**NCU09560 – Superoxide dismutase, Neurospora crassa [V5IKC6]**

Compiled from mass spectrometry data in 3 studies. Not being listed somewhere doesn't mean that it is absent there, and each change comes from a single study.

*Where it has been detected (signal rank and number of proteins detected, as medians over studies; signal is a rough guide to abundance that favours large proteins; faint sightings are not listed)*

conidia | no. 620 of 3600 (1 study)
mycelium | no. 700 of 3600 (1 study)
cultured cells | no. 700 of 3200 (2 studies, 520 to 890)